**Canis lupus CD59 MAC-inhibitory protein**

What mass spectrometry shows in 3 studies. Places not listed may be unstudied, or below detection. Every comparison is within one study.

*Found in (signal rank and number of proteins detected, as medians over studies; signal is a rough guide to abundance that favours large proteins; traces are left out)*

  cerebrospinal fluid [rank 79 of 1000 (1 study)]
  endothelial colony-forming cells [rank 980 of 7200 (1 study)]

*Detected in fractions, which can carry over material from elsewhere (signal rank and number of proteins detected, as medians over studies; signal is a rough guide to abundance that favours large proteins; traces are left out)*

  cerebrospinal fluid, extracellular vesicles [rank 28 of 670 (2 studies, 16 to 39)]
  cerebrospinal fluid, depleted of abundant proteins [rank 72 of 1100 (1 study)]
  cerebrospinal fluid, SEC fraction 4 [rank 81 of 1100 (1 study)]
  cerebrospinal fluid, SEC fraction 5 [rank 120 of 1200 (1 study)]

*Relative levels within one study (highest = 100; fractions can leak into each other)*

  fractions of cerebrospinal fluid: depleted of abundant proteins 100, extracellular vesicles 91, whole 64, SEC fraction 4 55, down to SEC fraction 5 18

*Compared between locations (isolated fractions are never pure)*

  SEC fraction 3 vs SEC fraction 5, in pooled cerebrospinal fluid from dogs: 4x higher (n=3)